## PCDHB14 Protocadherin beta-14, Homo sapiens

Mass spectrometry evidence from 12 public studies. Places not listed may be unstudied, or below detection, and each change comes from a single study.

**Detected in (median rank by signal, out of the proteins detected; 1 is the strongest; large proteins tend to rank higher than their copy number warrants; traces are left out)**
- NB1 cells [no. 3800 of 8300 (2 studies, 2800 to 4800)]
- SH-SY5Y cells [no. 4800 of 8400 (4 studies, 3200 to 6400)]
- melanoma [no. 5100 of 7300 (1 study)]

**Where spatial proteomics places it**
- plasma membrane [iNeurons]

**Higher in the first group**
- day 1 vs day 0 of neuronal differentiation — H9 human embryonic stem cells differentiating into induced neurons by NGN2 induction — 1.5-fold (n=2)
- day 4 vs day 0 of neuronal differentiation — H9 human embryonic stem cells differentiating into induced neurons by NGN2 induction — 2-fold (n=2)
- day 6 vs day 0 of neuronal differentiation — H9 human embryonic stem cells differentiating into induced neurons by NGN2 induction — 2.4-fold (n=2)
- day 8 vs day 0 of neuronal differentiation — H9 human embryonic stem cells differentiating into induced neurons by NGN2 induction — 2.3-fold (n=2); this study has 2 more such comparisons
- differentiation day 1 (24 h) vs proliferating myoblasts (day -1) — immortalized human KM155C25 skeletal muscle satellite cells — 1.7-fold (n=3)
- differentiation day 2 (48 h) vs proliferating myoblasts (day -1) — immortalized human KM155C25 skeletal muscle satellite cells — 1.5-fold (n=3)
- differentiation day 3 (72 h) vs proliferating myoblasts (day -1) — immortalized human KM155C25 skeletal muscle satellite cells — 1.5-fold (n=3)
- differentiation day 4 (96 h) vs proliferating myoblasts (day -1) — immortalized human KM155C25 skeletal muscle satellite cells — 1.4-fold (n=3)
- squamous cell carcinoma vs adenocarcinoma — early-stage non-small cell lung cancer tumours — 1.5-fold (n=32)

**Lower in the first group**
- c9+FTLD-TDP vs healthy control — brain tissue from human donors — 1.6-fold (n=10)
- acidic pH 6.4 vs pH 7.4, both in hypoxia — human SW1222 colorectal cancer cells — 2.1-fold (n=3)